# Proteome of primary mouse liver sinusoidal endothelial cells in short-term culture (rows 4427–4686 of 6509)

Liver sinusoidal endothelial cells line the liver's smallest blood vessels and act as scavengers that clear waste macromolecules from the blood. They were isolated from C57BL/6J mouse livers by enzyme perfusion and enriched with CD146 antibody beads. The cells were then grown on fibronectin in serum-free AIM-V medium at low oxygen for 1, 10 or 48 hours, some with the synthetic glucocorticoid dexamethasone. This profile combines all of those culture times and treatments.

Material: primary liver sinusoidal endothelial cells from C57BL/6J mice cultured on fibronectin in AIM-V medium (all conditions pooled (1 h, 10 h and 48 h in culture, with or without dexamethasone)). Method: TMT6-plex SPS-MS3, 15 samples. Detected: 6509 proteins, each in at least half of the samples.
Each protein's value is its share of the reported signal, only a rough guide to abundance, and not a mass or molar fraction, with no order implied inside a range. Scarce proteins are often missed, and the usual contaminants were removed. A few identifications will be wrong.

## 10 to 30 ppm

| gene name | accession | protein name |
| --- | --- | --- |
| A430005L14Rik | Q80WR5 | UPF0688 protein C1orf174 homolog |
| Abcd4 | O89016 | Lysosomal cobalamin transporter ABCD4 |
| Abcg2 | Q7TMS5 | Broad substrate specificity ATP-binding cassette transporter ABCG2 |
| Abhd17b | Q7M759 | Alpha/beta hydrolase domain-containing protein 17B |
| Acsl3 | Q9CZW4 | Fatty acid CoA ligase Acsl3 |
| Adcy4 | Q91WF3 | Adenylate cyclase type 4 |
| Adi1 | Q99JT9 | Acireductone dioxygenase |
| Agmat | A2AS89 | Guanidino acid hydrolase, mitochondrial |
| Agrn | A2ASQ1 | Agrin |
| Ahr | P30561 | Aryl hydrocarbon receptor |
| Akap8l | Q9R0L7 | A-kinase anchor protein 8-like |
| Alg9 | Q8VDI9 | Alpha-1,2-mannosyltransferase ALG9 |
| Alkbh3 | Q8K1E6 | Alpha-ketoglutarate-dependent dioxygenase alkB homolog 3 |
| Anapc7 | Q9WVM3 | Anaphase-promoting complex subunit 7 |
| Apoc1 | P34928 | Apolipoprotein C-I |
| Arhgef10 | Q8C033 | Rho guanine nucleotide exchange factor 10 |
| Atp6v1g1 | Q9CR51 | V-type proton ATPase subunit G 1 |
| Baat | Q91X34 | Bile acid-CoA:amino acid N-acyltransferase |
| Bach1 | P97302 | Transcription regulator protein BACH1 |
| Bloc1s2 | Q9CWG9 | Biogenesis of lysosome-related organelles complex 1 subunit 2 |
| Braf | P28028 | Serine/threonine-protein kinase B-raf |
| C5ar2 | Q8BW93 | C5a anaphylatoxin chemotactic receptor 2 |
| Cd2bp2 | Q9CWK3 | CD2 antigen cytoplasmic tail-binding protein 2 |
| Cd74 | P04441 | H-2 class II histocompatibility antigen gamma chain |
| Cd99l2 | Q8BIF0 | CD99 antigen-like protein 2 |
| Cdc23 | Q8BGZ4 | Cell division cycle protein 23 homolog |
| Cdc27 | A2A6Q5 | Cell division cycle protein 27 homolog |
| Cdk12 | Q14AX6 | Cyclin-dependent kinase 12 |
| Cdk7 | Q03147 | Cyclin-dependent kinase 7 |
| Ceacam1 | P31809 | Cell adhesion molecule CEACAM1 |
| Cep135 | Q6P5D4 | Centrosomal protein of 135 kDa |
| Cers2 | Q924Z4 | Ceramide synthase 2 |
| Cfap36 | Q8C6E0 | Cilia- and flagella-associated protein 36 |
| Chmp7 | Q8R1T1 | Charged multivesicular body protein 7 |
| Chpf2 | Q3UU43 | Hexosyltransferase |
| Cmc4 | Q61908 | Cx9C motif-containing protein 4 |
| Crbn | Q8C7D2 | Protein cereblon |
| Cst3 | P21460 | Cystatin-C |
| Ctsk | P55097 | Cathepsin K |
| Cxcl9 | P18340 | C-X-C motif chemokine 9 |
| Cxxc1 | Q9CWW7 | CXXC-type zinc finger protein 1 |
| Cyp1a2 | P00186 | Cytochrome P450 1A2 |
| Cyp2c54 | Q6XVG2 | Cytochrome P450 2C54 |
| Dcp2 | Q9CYC6 | m7GpppN-mRNA hydrolase |
| Dgkh | D3YXJ0 | Diacylglycerol kinase eta |
| Dip2a | Q8BWT5 | Disco-interacting protein 2 homolog A |
| Dnajc24 | Q91ZF0 | DnaJ homolog subfamily C member 24 |
| Dohh | Q99LN9 | Deoxyhypusine hydroxylase |
| Dpyd | Q8CHR6 | Dihydropyrimidine dehydrogenase [NADP(+)] |
| Dvl2 | Q60838 | Segment polarity protein dishevelled homolog DVL-2 |
| Echdc3 | Q9D7J9 | Enoyl-CoA hydratase domain-containing protein 3, mitochondrial |
| Ei24 | Q61070 | Etoposide-induced protein 2.4 |
| Eif2b2 | Q99LD9 | Translation initiation factor eIF2B subunit beta |
| Eif2s3y | Q9Z0N2 | Eukaryotic translation initiation factor 2 subunit 3, Y-linked |
| Elac2 | Q80Y81 | Zinc phosphodiesterase ELAC protein 2 |
| Emc6 | Q9CQW0 | ER membrane protein complex subunit 6 |
| Eppk1 | Q8R0W0 | Epiplakin |
| Ero1b | Q8R2E9 | ERO1-like protein beta |
| Esm1 | Q9QYY7 | Endothelial cell-specific molecule 1 |
| Fam171a2 | A2A699 | Protein FAM171A2 |
| Fam234a | Q8C0Z1 | Protein FAM234A |
| Fau | P62862 | Ubiquitin-like FUBI-ribosomal protein eS30 fusion protein |
| Fbll1 | Q80WS3 | RNA 2'-O-methyltransferase FBLL1 |
| Fbxo30 | Q8BJL1 | F-box only protein 30 |
| Fcn1 | O70165 | Ficolin-1 |
| Fitm2 | P59266 | Acyl-coenzyme A diphosphatase FITM2 |
| Flad1 | Q8R123 | FAD synthase |
| Fli1 | P26323 | Friend leukemia integration 1 transcription factor |
| Foxo1 | Q9R1E0 | Forkhead box protein O1 |
| Gfpt2 | Q9Z2Z9 | Glutamine--fructose-6-phosphate aminotransferase [isomerizing] 2 |
| Gigyf1 | Q99MR1 | GRB10-interacting GYF protein 1 |
| Gimap6 | Q8K349 | GTPase IMAP family member 6 |
| Gkap1 | Q9JMB0 | G kinase-anchoring protein 1 |
| Gldc | Q91W43 | Glycine dehydrogenase (decarboxylating), mitochondrial |
| Glrx2 | Q923X4 | Glutaredoxin-2, mitochondrial |
| Gng2 | P63213 | Guanine nucleotide-binding protein G(I)/G(S)/G(O) subunit gamma-2 |
| Gnpat | P98192 | Dihydroxyacetone phosphate acyltransferase |
| Gpatch8 | A2A6A1 | G patch domain-containing protein 8 |
| Gpr108 | Q91WD0 | Protein GPR108 |
| Gstm5 | P48774 | Glutathione S-transferase Mu 5 |
| Gtf2e2 | Q9D902 | General transcription factor IIE subunit 2 |
| Gxylt1 | Q3UHH8 | Glucoside xylosyltransferase 1 |
| H2-DMb1 | Q31094 | H2-M beta1 |
| H2-Q10 | P01898 | H-2 class I histocompatibility antigen, Q10 alpha chain |
| Hao1 | Q9WU19 | 2-Hydroxyacid oxidase 1 |
| Hck | P08103 | Tyrosine-protein kinase HCK |
| Hpf1 | Q8CFE2 | Histone PARylation factor 1 |
| Hsd17b8 | P50171 | (3R)-3-hydroxyacyl-CoA dehydrogenase |
| Hyal1 | Q91ZJ9 | Hyaluronidase-1 |
| Iba57 | Q8CAK1 | Iron-sulfur cluster assembly factor IBA57, mitochondrial |
| Ifi205a | Q8CGE8 | Interferon-activable protein 205-A |
| Igkv6-32 | A0A140T8N9 | Immunoglobulin kappa variable 6-32 |
| Il1rap | Q61730 | Interleukin-1 receptor accessory protein |
| Il4r | P16382 | Interleukin-4 receptor subunit alpha |
| Itprip | Q3TNL8 | Inositol 1,4,5-trisphosphate receptor-interacting protein |
| Jagn1 | Q5XKN4 | Protein jagunal homolog 1 |
| Jun | P05627 | Transcription factor Jun |
| Kbtbd2 | G3X9X1 | Kelch repeat and BTB domain-containing protein 2 |
| Kpna4 | O35343 | Importin subunit alpha-3 |
| Limd2 | Q8BGB5 | LIM domain-containing protein 2 |
| Limk2 | O54785 | LIM domain kinase 2 |
| Lipe | P54310 | Hormone-sensitive lipase |
| Lix1l | Q8BQ89 | LIX1-like protein |
| Lnpk | Q7TQ95 | Endoplasmic reticulum junction formation protein lunapark |
| Lonp2 | Q9DBN5 | Lon protease homolog 2, peroxisomal |
| Lpgat1 | Q91YX5 | Acyl-CoA:lysophosphatidylglycerol acyltransferase 1 |
| Lpl | P11152 | Lipoprotein lipase |
| Maea | Q4VC33 | E3 ubiquitin-protein transferase MAEA |
| Map3k20 | Q9ESL4 | Mitogen-activated protein kinase kinase kinase 20 |
| Mapk8 | Q91Y86 | Mitogen-activated protein kinase 8 |
| Med17 | Q8VCD5 | Mediator of RNA polymerase II transcription subunit 17 |
| Med4 | Q9CQA5 | Mediator of RNA polymerase II transcription subunit 4 |
| Mef2d | Q63943 | Myocyte-specific enhancer factor 2D |
| Mettl26 | Q9DCS2 | Methyltransferase-like 26 |
| Mettl3 | Q8C3P7 | N(6)-adenosine-methyltransferase catalytic subunit METTL3 |
| Mfsd5 | Q921Y4 | Molybdate-anion transporter |
| Mical1 | Q8VDP3 | [F-actin]-monooxygenase MICAL1 |
| Mif4gd | Q3UBZ5 | MIF4G domain-containing protein |
| Mindy3 | Q9CV28 | Ubiquitin carboxyl-terminal hydrolase MINDY-3 |
| Mknk1 | O08605 | MAP kinase-interacting serine/threonine-protein kinase 1 |
| Mlx | O08609 | Max-like protein X |
| Mnat1 | P51949 | CDK-activating kinase assembly factor MAT1 |
| Mospd1 | Q8VEL0 | Motile sperm domain-containing protein 1 |
| Mphosph10 | Q810V0 | U3 small nucleolar ribonucleoprotein protein MPP10 |
| Mrpl40 | Q9Z2Q5 | Large ribosomal subunit protein mL40 |
| Mrps7 | Q80X85 | Small ribosomal subunit protein uS7m |
| Mrto4 | Q9D0I8 | mRNA turnover protein 4 homolog |
| Mtif2 | Q91YJ5 | Translation initiation factor IF-2, mitochondrial |
| Myo1e | E9Q634 | Unconventional myosin-Ie |
| Naa16 | Q9DBB4 | N-alpha-acetyltransferase 16, NatA auxiliary subunit |
| Ncf2 | O70145 | Neutrophil cytosol factor 2 |
| Ncor2 | Q9WU42 | Nuclear receptor corepressor 2 |
| Ndufa3 | Q9CQ91 | NADH dehydrogenase [ubiquinone] 1 alpha subcomplex subunit 3 |
| Nenf | Q9CQ45 | Neudesin |
| Nfkbib | Q60778 | NF-kappa-B inhibitor beta |
| Nifk | Q91VE6 | MKI67 FHA domain-interacting nucleolar phosphoprotein |
| Nkap/Nkapl | Q9D0F4 | NF-kappa-B-activating protein |
| Nme7 | Q9QXL8 | Nucleoside diphosphate kinase homolog 7 |
| Npm3 | Q9CPP0 | Nucleoplasmin-3 |
| Nsmce3 | Q9CPR8 | Non-structural maintenance of chromosomes element 3 homolog |
| Nt5dc1 | Q8C5P5 | 5'-nucleotidase domain-containing protein 1 |
| Nudcd2 | Q9CQ48 | NudC domain-containing protein 2 |
| Nxt2 | Q3UNA4 | NTF2-related export protein 2 |
| Oas3 | Q8VI93 | 2'-5'-oligoadenylate synthase 3 |
| Orai1 | Q8BWG9 | Calcium release-activated calcium channel protein 1 |
| Osbpl1a | Q91XL9 | Oxysterol-binding protein-related protein 1 |
| P01636 | P01636 | Ig kappa chain V-V region MOPC 149 |
| Pan2 | Q8BGF7 | PAN2-PAN3 deadenylation complex catalytic subunit Pan2 |
| Pde10a | Q8CA95 | cAMP and cAMP-inhibited cGMP 3',5'-cyclic phosphodiesterase 10A |
| Pdk4 | O70571 | [Pyruvate dehydrogenase (acetyl-transferring)] kinase isozyme 4, mitochondrial |
| Pex3 | Q9QXY9 | Peroxisomal biogenesis factor 3 |
| Phaf1 | Q922R1 | Phagosome assembly factor 1 |
| Pigk | Q9CXY9 | GPI-anchor transamidase |
| Pih1d1 | Q9CQJ2 | PIH1 domain-containing protein 1 |
| Pitpnm1 | O35954 | Membrane-associated phosphatidylinositol transfer protein 1 |
| Pold2 | O35654 | DNA polymerase delta subunit 2 |
| Pold3 | Q9EQ28 | DNA polymerase delta subunit 3 |
| Polr1a | O35134 | DNA-directed RNA polymerase I subunit RPA1 |
| Polr2d | Q9D7M8 | DNA-directed RNA polymerase II subunit RPB4 |
| Pom121 | Q8K3Z9 | Nuclear envelope pore membrane protein POM 121 |
| Pomp | Q9CQT5 | Proteasome maturation protein |
| Prag1 | Q571I4 | Inactive tyrosine-protein kinase PRAG1 |
| Ptp4a1 | Q63739 | Protein tyrosine phosphatase type IVA 1 |
| Pus7 | Q91VU7 | Pseudouridylate synthase 7 homolog |
| Q8C3W1 | Q8C3W1 | Uncharacterized protein C1orf198 homolog |
| Qrich1 | Q3UA37 | Transcriptional regulator QRICH1 |
| Qtrt2 | B8ZXI1 | Queuine tRNA-ribosyltransferase accessory subunit 2 |
| Rab29 | Q91YQ1 | Ras-related protein Rab-7L1 |
| Rab3a | P63011 | Ras-related protein Rab-3A |
| Rab43 | Q8CG50 | Ras-related protein Rab-43 |
| Rad54l2 | Q99NG0 | Helicase ARIP4 |
| Rel | P15307 | Proto-oncogene c-Rel |
| Relb | Q04863 | Transcription factor RelB |
| Riok1 | Q922Q2 | Serine/threonine-protein kinase RIO1 |
| Rngtt | O55236 | mRNA-capping enzyme |
| RO60 | O08848 | RNA-binding protein Ro60 |
| Rpa3 | Q9CQ71 | Replication protein A 14 kDa subunit |
| Rps6kc1 | Q8BLK9 | Ribosomal protein S6 kinase delta-1 |
| Rrp9 | Q91WM3 | U3 small nucleolar RNA-interacting protein 2 |
| Sco2 | Q8VCL2 | Protein SCO2 homolog, mitochondrial |
| Scrn3 | Q3TMH2 | Secernin-3 |
| Sdhaf2 | Q8C6I2 | Succinate dehydrogenase assembly factor 2, mitochondrial |
| Selenop | P70274 | Selenoprotein P |
| Serhl | Q9EPB5 | Serine hydrolase-like protein |
| Serpina1c/Serpina1a | Q00896 | Alpha-1-antitrypsin 1-3 |
| Setd7 | Q8VHL1 | Histone-lysine N-methyltransferase SETD7 |
| Sgk3 | Q9ERE3 | Serine/threonine-protein kinase Sgk3 |
| Sh2d3c | Q9QZS8 | SH2 domain-containing protein 3C |
| Sh3bgrl2 | Q8BG73 | SH3 domain-binding glutamic acid-rich-like protein 2 |
| Sh3bp5 | Q9Z131 | SH3 domain-binding protein 5 |
| Shroom4 | Q1W617 | Protein Shroom4 |
| Sigmar1 | O55242 | Sigma non-opioid intracellular receptor 1 |
| Skap2 | Q3UND0 | Src kinase-associated phosphoprotein 2 |
| Slc15a3 | Q8BPX9 | Solute carrier family 15 member 3 |
| Slc15a4 | Q91W98 | Solute carrier family 15 member 4 |
| Slc2a2 | P14246 | Solute carrier family 2, facilitated glucose transporter member 2 |
| Slc35e1 | Q8CD26 | Solute carrier family 35 member E1 |
| Slc38a7 | Q8BWH0 | Sodium-coupled neutral amino acid transporter 7 |
| Smg8 | Q8VE18 | Nonsense-mediated mRNA decay factor SMG8 |
| Smpd1 | Q04519 | Sphingomyelin phosphodiesterase |
| Sncg | Q9Z0F7 | Gamma-synuclein |
| Snrpg | P62309 | Small nuclear ribonucleoprotein G |
| Snx15 | Q91WE1 | Sorting nexin-15 |
| Snx29 | Q9D3S3 | Sorting nexin-29 |
| Spg11 | Q3UHA3 | Spatacsin |
| Sphk2 | Q9JIA7 | Sphingosine kinase 2 |
| Srp19 | Q9D104 | Signal recognition particle 19 kDa protein |
| St3gal1 | P54751 | CMP-N-acetylneuraminate-beta-galactosamide-alpha-2,3-sialyltransferase 1 |
| Stard3 | Q61542 | StAR-related lipid transfer protein 3 |
| Supv3l1 | Q80YD1 | ATP-dependent RNA helicase SUPV3L1, mitochondrial |
| Taf9b/Taf9 | Q6NZA9 | Transcription initiation factor TFIID subunit 9B |
| Tcf4 | Q91YV0 | Transcription factor 4 |
| Them6 | Q80ZW2 | Protein THEM6 |
| Timm10 | P62073 | Mitochondrial import inner membrane translocase subunit Tim10 |
| Timm50 | Q9D880 | Mitochondrial import inner membrane translocase subunit TIM50 |
| Tle1 | Q62440 | Transducin-like enhancer protein 1 |
| Tmc8 | Q7TN58 | Transmembrane channel-like protein 8 |
| Tmed8 | Q3UHI4 | Protein TMED8 |
| Tmem165 | P52875 | Putative divalent cation/proton antiporter TMEM165 |
| Tmem245 | B1AZA5 | Transmembrane protein 245 |
| Tmem68 | Q9D850 | DGAT1/2-independent enzyme synthesizing storage lipids |
| Trappc2l | Q9JME7 | Trafficking protein particle complex subunit 2-like protein |
| Trim26 | Q99PN3 | Tripartite motif-containing protein 26 |
| Trmt10c | Q3UFY8 | tRNA methyltransferase 10 homolog C |
| Trmt1l | A2RSY6 | tRNA (guanine(27)-N(2))-dimethyltransferase |
| Ttc33 | Q9D6K7 | Tetratricopeptide repeat protein 33 |
| Ttc39b | Q8BYY4 | Tetratricopeptide repeat protein 39B |
| Ttpa | Q8BWP5 | Alpha-tocopherol transfer protein |
| Tubgcp3 | P58854 | Gamma-tubulin complex component 3 |
| Tut1 | Q8R3F9 | Speckle targeted PIP5K1A-regulated poly(A) polymerase |
| Txnl4a | P83877 | Thioredoxin-like protein 4A |
| Ube2f | Q9CY34 | NEDD8-conjugating enzyme UBE2F |
| Ube2r2 | Q6ZWZ2 | Ubiquitin-conjugating enzyme E2 R2 |
| Ube2v1 | Q9CZY3 | Ubiquitin-conjugating enzyme E2 variant 1 |
| Ubn1 | Q4G0F8 | Ubinuclein-1 |
| Ugt1a6 | Q64435 | UDP-glucuronosyltransferase 1A6 |
| Uprt | B1AVZ0 | Uracil phosphoribosyltransferase homolog |
| Usp46 | P62069 | Ubiquitin carboxyl-terminal hydrolase 46 |
| Vezf1 | Q5SXC4 | Vascular endothelial zinc finger 1 |
| Vkorc1l1 | Q6TEK5 | Vitamin K epoxide reductase complex subunit 1-like protein 1 |
| Vps37a | Q8CHS8 | Vacuolar protein sorting-associated protein 37A |
| Vsig10 | D3YX43 | V-set and immunoglobulin domain-containing protein 10 |
| Wdr3 | Q8BHB4 | WD repeat-containing protein 3 |
| Wdr36 | Q3TA68 | WD repeat domain 36 |
| Wdr41 | Q3UDP0 | WD repeat-containing protein 41 |
| Wdr46 | Q9Z0H1 | WD repeat-containing protein 46 |
| Wdr74 | Q8VCG3 | WD repeat-containing protein 74 |
| Whr1 | Q9JHN8 | Winged helix repair factor 1 |
| Wipi1 | Q8R3E3 | WD repeat domain phosphoinositide-interacting protein 1 |
| Wls | Q6DID7 | Protein wntless homolog |
| Xpnpep3 | B7ZMP1 | Xaa-Pro aminopeptidase 3 |
| Xpo4 | Q9ESJ0 | Exportin-4 |
| Xxylt1 | Q3U4G3 | Xyloside xylosyltransferase 1 |
| Zbtb7a | O88939 | Zinc finger and BTB domain-containing protein 7A |
| Zeb1 | Q64318 | Zinc finger E-box-binding homeobox 1 |
| Zmat2 | Q9CPW7 | Zinc finger matrin-type protein 2 |
| Zmynd11 | Q8R5C8 | Zinc finger MYND domain-containing protein 11 |
| Znf326 | O88291 | DBIRD complex subunit ZNF326 |
| Znf598 | Q80YR4 | E3 ubiquitin-protein ligase ZNF598 |
| Znrf2 | Q71FD5 | E3 ubiquitin-protein ligase ZNRF2 |